**Proteins in sorted mCherry-Dact1 condensates from human breast cancer bone-metastatic cells under control medium (rows 1–269 of 1078)**

Dact1 (also called Dapper or Frodo) is a scaffold protein that binds Dishevelled and other Wnt pathway components and can antagonise beta-catenin signalling. Here breast cancer cells derived from a bone metastasis and expressing mCherry-tagged Dact1 were kept for 24 hours in control conditioned medium from L cells, the untreated counterpart to Wnt3a-conditioned medium. The cells were sonicated, and the released fluorescent particles were brought into detergent and collected by fluorescence-activated sorting before proteomic analysis. The list therefore describes an enriched particle fraction and not the whole cell.

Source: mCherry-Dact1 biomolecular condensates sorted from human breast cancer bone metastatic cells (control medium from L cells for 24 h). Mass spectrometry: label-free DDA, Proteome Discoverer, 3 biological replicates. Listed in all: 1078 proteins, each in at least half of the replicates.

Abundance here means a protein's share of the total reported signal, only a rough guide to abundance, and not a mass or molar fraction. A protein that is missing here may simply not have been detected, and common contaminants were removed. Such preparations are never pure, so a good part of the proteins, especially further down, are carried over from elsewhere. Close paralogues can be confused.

{"rank": 1, "gene name": "RPS3A", "share (%)": 16, "usual location": "cytoplasm and nucleus"}
{"rank": 2, "gene name": "MAP4", "share (%)": 16, "usual location": "cytoplasm and cytoskeleton"}
{"rank": 3, "gene name": "H2BC12", "share (%)": 6.2, "usual location": "nucleus and chromosome"}
{"rank": 4, "gene name": "VIM", "share (%)": 5.8, "usual location": "cytoplasm and cytoskeleton"}
{"rank": 5, "gene name": "H4C1", "share (%)": 4.1, "usual location": "nucleus and chromosome"}
{"rank": 6, "gene name": "H3C15", "share (%)": 3.2, "usual location": "nucleus and chromosome"}
{"rank": 7, "gene name": "H2AC14", "share (%)": 3.1, "usual location": "nucleus and chromosome"}
{"rank": 8, "gene name": "EEF1A1", "share (%)": 2.1, "usual location": "cytoplasm and nucleus"}
{"rank": 9, "gene name": "PLEC", "share (%)": 1.2, "usual location": "cytoplasm and cytoskeleton"}
{"rank": 10, "gene name": "H1-4", "share (%)": 1.2, "usual location": "nucleus and chromosome"}
{"rank": 11, "gene name": "HSP90AB1", "share (%)": 1.2, "usual location": "cytoplasm and melanosome"}
{"rank": 12, "gene name": "GAPDH", "share (%)": 1.1, "usual location": "cytoplasm and cytosol"}
{"rank": 13, "gene name": "PWP2", "share (%)": 1, "usual location": "nucleus and nucleolus"}
{"rank": 14, "gene name": "DACT1", "share (%)": 0.85, "usual location": "cytoplasm and nucleus"}
{"rank": 15, "gene name": "NPM1", "share (%)": 0.83, "usual location": "nucleus and nucleolus"}
{"rank": 16, "gene name": "ENO1", "share (%)": 0.83, "usual location": "cytoplasm and cell membrane"}
{"rank": 17, "gene name": "ACLY", "share (%)": 0.82, "usual location": "cytoplasm and cytosol"}
{"rank": 18, "gene name": "HSPA8", "share (%)": 0.73, "usual location": "cytoplasm and melanosome"}
{"rank": 19, "gene name": "PSMD3", "share (%)": 0.69, "usual location": ""}
{"rank": 20, "gene name": "CSE1L", "share (%)": 0.69, "usual location": "cytoplasm and nucleus"}
{"rank": 21, "gene name": "MKI67", "share (%)": 0.66, "usual location": "chromosome and nucleus"}
{"rank": 22, "gene name": "ANXA2", "share (%)": 0.6, "usual location": "secreted and extracellular space"}
{"rank": 23, "gene name": "RPS27A", "share (%)": 0.59, "usual location": "cytoplasm and nucleus"}
{"rank": 24, "gene name": "HNRNPA2B1", "share (%)": 0.59, "usual location": "nucleus and nucleoplasm"}
{"rank": 25, "gene name": "ITPR3", "share (%)": 0.48, "usual location": "endoplasmic reticulum and cytoplasmic vesicle"}
{"rank": 26, "gene name": "PKM", "share (%)": 0.46, "usual location": "cytoplasm and nucleus"}
{"rank": 27, "gene name": "HNRNPC", "share (%)": 0.43, "usual location": "nucleus"}
{"rank": 28, "gene name": "DSP", "share (%)": 0.42, "usual location": "cell junction and desmosome"}
{"rank": 29, "gene name": "LMNA", "share (%)": 0.35, "usual location": "nucleus and nucleoplasm"}
{"rank": 30, "gene name": "TUBB4B", "share (%)": 0.3, "usual location": "cytoplasm and cytoskeleton"}
{"rank": 31, "gene name": "MYH9", "share (%)": 0.3, "usual location": "cytoplasm and cytoskeleton"}
{"rank": 32, "gene name": "HNRNPA1", "share (%)": 0.3, "usual location": "nucleus and cytoplasm"}
{"rank": 33, "gene name": "FLNA", "share (%)": 0.29, "usual location": "cytoplasm and cell cortex"}
{"rank": 34, "gene name": "GGCT", "share (%)": 0.29, "usual location": ""}
{"rank": 35, "gene name": "LDHA", "share (%)": 0.29, "usual location": "cytoplasm"}
{"rank": 36, "gene name": "HSP90AA1", "share (%)": 0.29, "usual location": "nucleus and cytoplasm"}
{"rank": 37, "gene name": "ACTN4", "share (%)": 0.27, "usual location": "nucleus and cytoplasm"}
{"rank": 38, "gene name": "ALDOA", "share (%)": 0.25, "usual location": "cytoplasm and myofibril"}
{"rank": 39, "gene name": "MSN", "share (%)": 0.24, "usual location": "cell membrane and cytoplasm"}
{"rank": 40, "gene name": "AHNAK", "share (%)": 0.24, "usual location": "nucleus"}
{"rank": 41, "gene name": "HNRNPU", "share (%)": 0.23, "usual location": "nucleus and chromosome"}
{"rank": 42, "gene name": "NCL", "share (%)": 0.23, "usual location": "nucleus and nucleolus"}
{"rank": 43, "gene name": "YWHAZ", "share (%)": 0.22, "usual location": "cytoplasm and melanosome"}
{"rank": 44, "gene name": "HNRNPM", "share (%)": 0.21, "usual location": "nucleus and nucleolus"}
{"rank": 45, "gene name": "EEF1G", "share (%)": 0.2, "usual location": ""}
{"rank": 46, "gene name": "SFPQ", "share (%)": 0.2, "usual location": "nucleus and cytoplasm"}
{"rank": 47, "gene name": "CLTC", "share (%)": 0.19, "usual location": "cytoplasmic vesicle membrane and membrane"}
{"rank": 48, "gene name": "EEF2", "share (%)": 0.19, "usual location": "cytoplasm and nucleus"}
{"rank": 49, "gene name": "LDHB", "share (%)": 0.18, "usual location": "cytoplasm and mitochondrion"}
{"rank": 50, "gene name": "H2BC21", "share (%)": 0.18, "usual location": "nucleus and chromosome"}
{"rank": 51, "gene name": "TOP2A", "share (%)": 0.18, "usual location": "cytoplasm and nucleus"}
{"rank": 52, "gene name": "CFL1", "share (%)": 0.17, "usual location": "nucleus and cytoplasm"}
{"rank": 53, "gene name": "DYNC1H1", "share (%)": 0.17, "usual location": "cytoplasm and cytoskeleton"}
{"rank": 54, "gene name": "HNRNPK", "share (%)": 0.17, "usual location": "cytoplasm and nucleus"}
{"rank": 55, "gene name": "PFN1", "share (%)": 0.17, "usual location": "cytoplasm and cytoskeleton"}
{"rank": 56, "gene name": "SLC25A5", "share (%)": 0.16, "usual location": "mitochondrion and membrane"}
{"rank": 57, "gene name": "FLNB", "share (%)": 0.16, "usual location": "cytoplasm and cell cortex"}
{"rank": 58, "gene name": "JUP", "share (%)": 0.16, "usual location": "cell junction and adherens junction"}
{"rank": 59, "gene name": "CSNK2A1", "share (%)": 0.16, "usual location": "nucleus"}
{"rank": 60, "gene name": "ANXA1", "share (%)": 0.16, "usual location": "nucleus and cytoplasm"}
{"rank": 61, "gene name": "PTBP1", "share (%)": 0.15, "usual location": "nucleus"}
{"rank": 62, "gene name": "PGK1", "share (%)": 0.15, "usual location": "cytoplasm and cytosol"}
{"rank": 63, "gene name": "PPIA", "share (%)": 0.15, "usual location": "cytoplasm and secreted"}
{"rank": 64, "gene name": "HSPA5", "share (%)": 0.15, "usual location": "endoplasmic reticulum and melanosome"}
{"rank": 65, "gene name": "PRDX1", "share (%)": 0.15, "usual location": "cytoplasm and melanosome"}
{"rank": 66, "gene name": "HSP90B1", "share (%)": 0.14, "usual location": "endoplasmic reticulum and sarcoplasmic reticulum lumen"}
{"rank": 67, "gene name": "ANXA5", "share (%)": 0.14, "usual location": ""}
{"rank": 68, "gene name": "WDR1", "share (%)": 0.14, "usual location": "cytoplasm and cytoskeleton"}
{"rank": 69, "gene name": "VARS1", "share (%)": 0.14, "usual location": ""}
{"rank": 70, "gene name": "RBMX", "share (%)": 0.14, "usual location": "nucleus"}
{"rank": 71, "gene name": "EIF4A1", "share (%)": 0.14, "usual location": "cytoplasm and perinuclear region"}
{"rank": 72, "gene name": "NONO", "share (%)": 0.13, "usual location": "nucleus and nucleolus"}
{"rank": 73, "gene name": "ILF3", "share (%)": 0.13, "usual location": "nucleus and nucleolus"}
{"rank": 74, "gene name": "CCT8", "share (%)": 0.13, "usual location": "cytoplasm and cytoskeleton"}
{"rank": 75, "gene name": "HMGB1", "share (%)": 0.12, "usual location": "nucleus and chromosome"}
{"rank": 76, "gene name": "HSPD1", "share (%)": 0.12, "usual location": "mitochondrion"}
{"rank": 77, "gene name": "H1-2", "share (%)": 0.12, "usual location": "nucleus and chromosome"}
{"rank": 78, "gene name": "TPI1", "share (%)": 0.12, "usual location": "cytoplasm"}
{"rank": 79, "gene name": "NOLC1", "share (%)": 0.12, "usual location": "nucleus and nucleolus"}
{"rank": 80, "gene name": "TUBB", "share (%)": 0.12, "usual location": "cytoplasm and cytoskeleton"}
{"rank": 81, "gene name": "RPS4X", "share (%)": 0.12, "usual location": "cytoplasm and nucleus"}
{"rank": 82, "gene name": "SUPT16H", "share (%)": 0.12, "usual location": "nucleus and chromosome"}
{"rank": 83, "gene name": "HNRNPL", "share (%)": 0.11, "usual location": "nucleus and nucleoplasm"}
{"rank": 84, "gene name": "RPS3", "share (%)": 0.11, "usual location": "cytoplasm and nucleus"}
{"rank": 85, "gene name": "RALY", "share (%)": 0.11, "usual location": "nucleus"}
{"rank": 86, "gene name": "HMGA1", "share (%)": 0.11, "usual location": "nucleus and chromosome"}
{"rank": 87, "gene name": "RAN", "share (%)": 0.11, "usual location": "nucleus and cytoplasm"}
{"rank": 88, "gene name": "ACTN1", "share (%)": 0.1, "usual location": "cytoplasm and cytoskeleton"}
{"rank": 89, "gene name": "CCT3", "share (%)": 0.1, "usual location": "cytoplasm"}
{"rank": 90, "gene name": "TKT", "share (%)": 0.1, "usual location": ""}
{"rank": 91, "gene name": "CLIC1", "share (%)": 0.099, "usual location": "nucleus and cytoplasm"}
{"rank": 92, "gene name": "HSPA1B", "share (%)": 0.098, "usual location": "cytoplasm and cytoskeleton"}
{"rank": 93, "gene name": "ANXA6", "share (%)": 0.095, "usual location": "cytoplasm and melanosome"}
{"rank": 94, "gene name": "RPL7", "share (%)": 0.095, "usual location": "cytoplasm"}
{"rank": 95, "gene name": "MACROH2A1", "share (%)": 0.095, "usual location": "nucleus and chromosome"}
{"rank": 96, "gene name": "DHX9", "share (%)": 0.095, "usual location": "nucleus and nucleoplasm"}
{"rank": 97, "gene name": "TAGLN2", "share (%)": 0.094, "usual location": ""}
{"rank": 98, "gene name": "DDX21", "share (%)": 0.094, "usual location": "nucleus and nucleolus"}
{"rank": 99, "gene name": "HMGN2", "share (%)": 0.092, "usual location": "nucleus and cytoplasm"}
{"rank": 100, "gene name": "NME2", "share (%)": 0.091, "usual location": "cytoplasm and cell projection"}
{"rank": 101, "gene name": "TOP1", "share (%)": 0.091, "usual location": "nucleus and nucleolus"}
{"rank": 102, "gene name": "HNRNPR", "share (%)": 0.089, "usual location": "nucleus and microsome"}
{"rank": 103, "gene name": "SLC25A3", "share (%)": 0.089, "usual location": "mitochondrion"}
{"rank": 104, "gene name": "RPL3", "share (%)": 0.088, "usual location": "nucleus and nucleolus"}
{"rank": 105, "gene name": "CALR", "share (%)": 0.088, "usual location": "endoplasmic reticulum and cytoplasm"}
{"rank": 106, "gene name": "H1-0", "share (%)": 0.087, "usual location": "nucleus and chromosome"}
{"rank": 107, "gene name": "VCP", "share (%)": 0.086, "usual location": "cytoplasm and cytosol"}
{"rank": 108, "gene name": "CAP1", "share (%)": 0.086, "usual location": "cell membrane"}
{"rank": 109, "gene name": "TLN1", "share (%)": 0.083, "usual location": "cell projection and ruffle membrane"}
{"rank": 110, "gene name": "P4HB", "share (%)": 0.082, "usual location": "endoplasmic reticulum and melanosome"}
{"rank": 111, "gene name": "MATR3", "share (%)": 0.081, "usual location": "nucleus"}
{"rank": 112, "gene name": "RPL6", "share (%)": 0.08, "usual location": "cytoplasm and cytosol"}
{"rank": 113, "gene name": "HSPA9", "share (%)": 0.08, "usual location": "mitochondrion and nucleus"}
{"rank": 114, "gene name": "RPS11", "share (%)": 0.08, "usual location": "cytoplasm and nucleus"}
{"rank": 115, "gene name": "RPS16", "share (%)": 0.077, "usual location": "cytoplasm and nucleus"}
{"rank": 116, "gene name": "CORO1C", "share (%)": 0.077, "usual location": "cell membrane and cell projection"}
{"rank": 117, "gene name": "LMNB1", "share (%)": 0.077, "usual location": "nucleus"}
{"rank": 118, "gene name": "SSRP1", "share (%)": 0.077, "usual location": "nucleus and nucleolus"}
{"rank": 119, "gene name": "YWHAB", "share (%)": 0.076, "usual location": "cytoplasm and melanosome"}
{"rank": 120, "gene name": "XRCC5", "share (%)": 0.076, "usual location": "nucleus and nucleolus"}
{"rank": 121, "gene name": "ACTA1", "share (%)": 0.074, "usual location": "cytoplasm and cytoskeleton"}
{"rank": 122, "gene name": "EIF5A", "share (%)": 0.074, "usual location": "cytoplasm and nucleus"}
{"rank": 123, "gene name": "RPS18", "share (%)": 0.074, "usual location": "cytoplasm"}
{"rank": 124, "gene name": "RPL4", "share (%)": 0.073, "usual location": "cytoplasm"}
{"rank": 125, "gene name": "STMN1", "share (%)": 0.073, "usual location": "cytoplasm and cytoskeleton"}
{"rank": 126, "gene name": "KHDRBS1", "share (%)": 0.072, "usual location": "nucleus and cytoplasm"}
{"rank": 127, "gene name": "RPL28", "share (%)": 0.071, "usual location": "cytoplasm"}
{"rank": 128, "gene name": "RPL26", "share (%)": 0.07, "usual location": "cytoplasm"}
{"rank": 129, "gene name": "EEF1D", "share (%)": 0.07, "usual location": "nucleus"}
{"rank": 130, "gene name": "RPL8", "share (%)": 0.069, "usual location": "cytoplasm"}
{"rank": 131, "gene name": "RPS7", "share (%)": 0.068, "usual location": "cytoplasm and cytoskeleton"}
{"rank": 132, "gene name": "HNRNPH1", "share (%)": 0.067, "usual location": "nucleus and nucleoplasm"}
{"rank": 133, "gene name": "PDIA3", "share (%)": 0.067, "usual location": "endoplasmic reticulum and melanosome"}
{"rank": 134, "gene name": "MYOF", "share (%)": 0.066, "usual location": "cell membrane and nucleus"}
{"rank": 135, "gene name": "PGAM1", "share (%)": 0.066, "usual location": ""}
{"rank": 136, "gene name": "RPL5", "share (%)": 0.066, "usual location": "cytoplasm and nucleus"}
{"rank": 137, "gene name": "FASN", "share (%)": 0.066, "usual location": "cytoplasm and melanosome"}
{"rank": 138, "gene name": "TPM4", "share (%)": 0.066, "usual location": "cytoplasm and cytoskeleton"}
{"rank": 139, "gene name": "AHCY", "share (%)": 0.066, "usual location": "cytoplasm and melanosome"}
{"rank": 140, "gene name": "XRCC6", "share (%)": 0.063, "usual location": "nucleus and chromosome"}
{"rank": 141, "gene name": "RPL7A", "share (%)": 0.063, "usual location": "cytoplasm"}
{"rank": 142, "gene name": "RPLP0", "share (%)": 0.063, "usual location": "nucleus and cytoplasm"}
{"rank": 143, "gene name": "KPNB1", "share (%)": 0.062, "usual location": "cytoplasm and nucleus"}
{"rank": 144, "gene name": "PABPC1", "share (%)": 0.062, "usual location": "cytoplasm and stress granule"}
{"rank": 145, "gene name": "HNRNPA3", "share (%)": 0.061, "usual location": "nucleus"}
{"rank": 146, "gene name": "CCT4", "share (%)": 0.061, "usual location": "cytoplasm and melanosome"}
{"rank": 147, "gene name": "DDX39B", "share (%)": 0.06, "usual location": "nucleus and cytoplasm"}
{"rank": 148, "gene name": "RPL27", "share (%)": 0.059, "usual location": "cytoplasm and cytosol"}
{"rank": 149, "gene name": "CCT6A", "share (%)": 0.059, "usual location": "cytoplasm"}
{"rank": 150, "gene name": "MTHFD1", "share (%)": 0.059, "usual location": "cytoplasm"}
{"rank": 151, "gene name": "CAPG", "share (%)": 0.058, "usual location": "nucleus and cytoplasm"}
{"rank": 152, "gene name": "ARF4", "share (%)": 0.058, "usual location": "Golgi and membrane"}
{"rank": 153, "gene name": "STIP1", "share (%)": 0.058, "usual location": "cytoplasm and nucleus"}
{"rank": 154, "gene name": "FBL", "share (%)": 0.058, "usual location": "nucleus and nucleolus"}
{"rank": 155, "gene name": "IMPDH2", "share (%)": 0.057, "usual location": "cytoplasm and nucleus"}
{"rank": 156, "gene name": "FLNC", "share (%)": 0.057, "usual location": "cytoplasm and membrane"}
{"rank": 157, "gene name": "PPIB", "share (%)": 0.056, "usual location": "virion and endoplasmic reticulum"}
{"rank": 158, "gene name": "HNRNPD", "share (%)": 0.056, "usual location": "nucleus and cytoplasm"}
{"rank": 159, "gene name": "TFRC", "share (%)": 0.056, "usual location": "cell membrane and melanosome"}
{"rank": 160, "gene name": "DDX5", "share (%)": 0.056, "usual location": "nucleus and nucleolus"}
{"rank": 161, "gene name": "RPS2", "share (%)": 0.055, "usual location": "cytoplasm and nucleus"}
{"rank": 162, "gene name": "RPS9", "share (%)": 0.055, "usual location": "cytoplasm and nucleus"}
{"rank": 163, "gene name": "VCL", "share (%)": 0.054, "usual location": "cell membrane and cell junction"}
{"rank": 164, "gene name": "HSPA4", "share (%)": 0.053, "usual location": "cytoplasm"}
{"rank": 165, "gene name": "SPTBN1", "share (%)": 0.053, "usual location": "cytoplasm and cytoskeleton"}
{"rank": 166, "gene name": "PCNA", "share (%)": 0.052, "usual location": "nucleus"}
{"rank": 167, "gene name": "GPI", "share (%)": 0.052, "usual location": "cytoplasm and secreted"}
{"rank": 168, "gene name": "YWHAE", "share (%)": 0.052, "usual location": "nucleus and cytoplasm"}
{"rank": 169, "gene name": "PRPF8", "share (%)": 0.052, "usual location": "nucleus"}
{"rank": 170, "gene name": "RPL14", "share (%)": 0.052, "usual location": "cytoplasm"}
{"rank": 171, "gene name": "CCT7", "share (%)": 0.051, "usual location": "cytoplasm"}
{"rank": 172, "gene name": "RPL11", "share (%)": 0.051, "usual location": "nucleus and nucleolus"}
{"rank": 173, "gene name": "RPL23A", "share (%)": 0.051, "usual location": "cytoplasm and nucleus"}
{"rank": 174, "gene name": "PA2G4", "share (%)": 0.051, "usual location": "cytoplasm and nucleus"}
{"rank": 175, "gene name": "SPTAN1", "share (%)": 0.051, "usual location": "cytoplasm and cytoskeleton"}
{"rank": 176, "gene name": "CCT2", "share (%)": 0.05, "usual location": "cytoplasm"}
{"rank": 177, "gene name": "GDI2", "share (%)": 0.05, "usual location": "cytoplasm and membrane"}
{"rank": 178, "gene name": "ILF2", "share (%)": 0.05, "usual location": "nucleus and nucleolus"}
{"rank": 179, "gene name": "H2AZ2", "share (%)": 0.049, "usual location": "nucleus and chromosome"}
{"rank": 180, "gene name": "TCP1", "share (%)": 0.049, "usual location": "cytoplasm and cytosol"}
{"rank": 181, "gene name": "RPL10A", "share (%)": 0.049, "usual location": "cytoplasm"}
{"rank": 182, "gene name": "EIF4A3", "share (%)": 0.048, "usual location": "nucleus and cytoplasm"}
{"rank": 183, "gene name": "CANX", "share (%)": 0.048, "usual location": "endoplasmic reticulum and mitochondrion"}
{"rank": 184, "gene name": "RPS13", "share (%)": 0.048, "usual location": "cytoplasm and nucleus"}
{"rank": 185, "gene name": "NOP56", "share (%)": 0.047, "usual location": "nucleus and nucleolus"}
{"rank": 186, "gene name": "PSMD2", "share (%)": 0.047, "usual location": ""}
{"rank": 187, "gene name": "NUDC", "share (%)": 0.046, "usual location": "cytoplasm and cytoskeleton"}
{"rank": 188, "gene name": "RPS8", "share (%)": 0.046, "usual location": "cytoplasm and membrane"}
{"rank": 189, "gene name": "RPL13", "share (%)": 0.045, "usual location": "cytoplasm"}
{"rank": 190, "gene name": "VDAC1", "share (%)": 0.045, "usual location": "mitochondrion and cell membrane"}
{"rank": 191, "gene name": "S100A6", "share (%)": 0.045, "usual location": "nucleus and cytoplasm"}
{"rank": 192, "gene name": "RPL22", "share (%)": 0.045, "usual location": "cytoplasm"}
{"rank": 193, "gene name": "ARHGDIA", "share (%)": 0.044, "usual location": "cytoplasm"}
{"rank": 194, "gene name": "RAB1A", "share (%)": 0.044, "usual location": "Golgi and endoplasmic reticulum"}
{"rank": 195, "gene name": "TALDO1", "share (%)": 0.043, "usual location": "nucleus and cytoplasm"}
{"rank": 196, "gene name": "RPL31", "share (%)": 0.043, "usual location": "cytoplasm"}
{"rank": 197, "gene name": "IQGAP1", "share (%)": 0.043, "usual location": "cell membrane and nucleus"}
{"rank": 198, "gene name": "PYGB", "share (%)": 0.042, "usual location": ""}
{"rank": 199, "gene name": "ITGB1", "share (%)": 0.042, "usual location": "cell membrane and cell projection"}
{"rank": 200, "gene name": "RACK1", "share (%)": 0.042, "usual location": "cell membrane and cytoplasm"}
{"rank": 201, "gene name": "HNRNPH3", "share (%)": 0.041, "usual location": "nucleus"}
{"rank": 202, "gene name": "RPL18A", "share (%)": 0.041, "usual location": "cytoplasm"}
{"rank": 203, "gene name": "PLS3", "share (%)": 0.041, "usual location": "cytoplasm"}
{"rank": 204, "gene name": "KHSRP", "share (%)": 0.041, "usual location": "nucleus and cytoplasm"}
{"rank": 205, "gene name": "HMGB2", "share (%)": 0.041, "usual location": "nucleus and chromosome"}
{"rank": 206, "gene name": "RPL35A", "share (%)": 0.041, "usual location": "cytoplasm"}
{"rank": 207, "gene name": "RPS14", "share (%)": 0.041, "usual location": "cytoplasm and nucleus"}
{"rank": 208, "gene name": "ATP5F1A", "share (%)": 0.041, "usual location": "mitochondrion and cell membrane"}
{"rank": 209, "gene name": "CSNK2B", "share (%)": 0.041, "usual location": "nucleus"}
{"rank": 210, "gene name": "SPANXB1", "share (%)": 0.04, "usual location": "cytoplasm and nucleus"}
{"rank": 211, "gene name": "RPL19", "share (%)": 0.04, "usual location": "cytoplasm"}
{"rank": 212, "gene name": "SF3B3", "share (%)": 0.04, "usual location": "nucleus"}
{"rank": 213, "gene name": "RCC1", "share (%)": 0.04, "usual location": "nucleus and chromosome"}
{"rank": 214, "gene name": "MDH2", "share (%)": 0.04, "usual location": "mitochondrion"}
{"rank": 215, "gene name": "NASP", "share (%)": 0.04, "usual location": "cytoplasm and nucleus"}
{"rank": 216, "gene name": "DKC1", "share (%)": 0.039, "usual location": "nucleus and nucleolus"}
{"rank": 217, "gene name": "GANAB", "share (%)": 0.039, "usual location": "endoplasmic reticulum and Golgi"}
{"rank": 218, "gene name": "PRKDC", "share (%)": 0.039, "usual location": "nucleus and nucleolus"}
{"rank": 219, "gene name": "CCT5", "share (%)": 0.039, "usual location": "cytoplasm and cytoskeleton"}
{"rank": 220, "gene name": "ATP1A1", "share (%)": 0.039, "usual location": "cell membrane and basolateral cell membrane"}
{"rank": 221, "gene name": "TARS1", "share (%)": 0.039, "usual location": "cytoplasm"}
{"rank": 222, "gene name": "NAP1L1", "share (%)": 0.038, "usual location": "nucleus and melanosome"}
{"rank": 223, "gene name": "PSMC5", "share (%)": 0.038, "usual location": "cytoplasm and nucleus"}
{"rank": 224, "gene name": "RPL18", "share (%)": 0.038, "usual location": "cytoplasm and cytosol"}
{"rank": 225, "gene name": "PFKP", "share (%)": 0.037, "usual location": "cytoplasm"}
{"rank": 226, "gene name": "HSPE1", "share (%)": 0.037, "usual location": "mitochondrion"}
{"rank": 227, "gene name": "SYNCRIP", "share (%)": 0.037, "usual location": "cytoplasm and microsome"}
{"rank": 228, "gene name": "PCBP2", "share (%)": 0.037, "usual location": "nucleus and cytoplasm"}
{"rank": 229, "gene name": "BAZ1A", "share (%)": 0.037, "usual location": "nucleus"}
{"rank": 230, "gene name": "PHB2", "share (%)": 0.037, "usual location": "mitochondrion and cytoplasm"}
{"rank": 231, "gene name": "RPL30", "share (%)": 0.036, "usual location": "cytoplasm"}
{"rank": 232, "gene name": "RPL23", "share (%)": 0.036, "usual location": "cytoplasm"}
{"rank": 233, "gene name": "RPS23", "share (%)": 0.036, "usual location": "cytoplasm and cytosol"}
{"rank": 234, "gene name": "MDH1", "share (%)": 0.036, "usual location": "cytoplasm and cytosol"}
{"rank": 235, "gene name": "MARS1", "share (%)": 0.035, "usual location": "cytoplasm and cytosol"}
{"rank": 236, "gene name": "RPS19", "share (%)": 0.035, "usual location": "cytoplasm and nucleus"}
{"rank": 237, "gene name": "PARK7", "share (%)": 0.035, "usual location": "cell membrane and cytoplasm"}
{"rank": 238, "gene name": "GSTO1", "share (%)": 0.035, "usual location": "cytoplasm and cytosol"}
{"rank": 239, "gene name": "YBX1", "share (%)": 0.035, "usual location": "cytoplasm and nucleus"}
{"rank": 240, "gene name": "LRPPRC", "share (%)": 0.035, "usual location": "mitochondrion and nucleus"}
{"rank": 241, "gene name": "SNRPD2", "share (%)": 0.035, "usual location": "cytoplasm and cytosol"}
{"rank": 242, "gene name": "PRDX2", "share (%)": 0.035, "usual location": "cytoplasm"}
{"rank": 243, "gene name": "HNRNPA0", "share (%)": 0.034, "usual location": "nucleus"}
{"rank": 244, "gene name": "RSL1D1", "share (%)": 0.034, "usual location": "nucleus and nucleolus"}
{"rank": 245, "gene name": "RPS15A", "share (%)": 0.034, "usual location": "cytoplasm and nucleus"}
{"rank": 246, "gene name": "EIF3A", "share (%)": 0.033, "usual location": "cytoplasm"}
{"rank": 247, "gene name": "SMARCA5", "share (%)": 0.033, "usual location": "nucleus and chromosome"}
{"rank": 248, "gene name": "ATP5F1B", "share (%)": 0.033, "usual location": "mitochondrion"}
{"rank": 249, "gene name": "PSMA1", "share (%)": 0.033, "usual location": "cytoplasm and nucleus"}
{"rank": 250, "gene name": "PRPF19", "share (%)": 0.033, "usual location": "nucleus and nucleoplasm"}
{"rank": 251, "gene name": "VDAC2", "share (%)": 0.033, "usual location": "mitochondrion and membrane"}
{"rank": 252, "gene name": "LASP1", "share (%)": 0.033, "usual location": "cytoplasm and cell cortex"}
{"rank": 253, "gene name": "DHX15", "share (%)": 0.033, "usual location": "nucleus and nucleolus"}
{"rank": 254, "gene name": "RPL12", "share (%)": 0.033, "usual location": "cytoplasm"}
{"rank": 255, "gene name": "RPL34", "share (%)": 0.032, "usual location": "cytoplasm and cytosol"}
{"rank": 256, "gene name": "RPL10", "share (%)": 0.032, "usual location": "cytoplasm"}
{"rank": 257, "gene name": "SNRNP200", "share (%)": 0.032, "usual location": "nucleus"}
{"rank": 258, "gene name": "RTN4", "share (%)": 0.032, "usual location": "endoplasmic reticulum and cell membrane"}
{"rank": 259, "gene name": "RPL17", "share (%)": 0.031, "usual location": "cytoplasm"}
{"rank": 260, "gene name": "RPL15", "share (%)": 0.031, "usual location": "cytoplasm"}
{"rank": 261, "gene name": "TCOF1", "share (%)": 0.031, "usual location": "nucleus and nucleolus"}
{"rank": 262, "gene name": "PSMD14", "share (%)": 0.031, "usual location": ""}
{"rank": 263, "gene name": "LMNB2", "share (%)": 0.03, "usual location": "nucleus"}
{"rank": 264, "gene name": "MMP1", "share (%)": 0.03, "usual location": "secreted and extracellular space"}
{"rank": 265, "gene name": "CAD", "share (%)": 0.03, "usual location": "cytoplasm and nucleus"}
{"rank": 266, "gene name": "SPANXC", "share (%)": 0.03, "usual location": "cytoplasm and nucleus"}
{"rank": 267, "gene name": "RPS25", "share (%)": 0.03, "usual location": "cytoplasm"}
{"rank": 268, "gene name": "FUS", "share (%)": 0.029, "usual location": "nucleus"}
{"rank": 269, "gene name": "RPLP2", "share (%)": 0.029, "usual location": ""}

Values are each protein's share of total sample intensity, not absolute amounts. DACT1 itself is detected among the more abundant proteins, as expected for particles sorted on its fluorescent tag. However, about a dozen proteins outrank it, so the sorted material is far from pure condensate. The microtubule-associated protein MAP4 and the ribosomal protein eS1 (RPS3A) stand out near the top. Core histones, linker histone H1.4, Ki-67, topoisomerase II-alpha and several hnRNPs are also prominent, which may partly reflect chromatin and RNA-binding material that is released by sonication and sorted together with the condensates.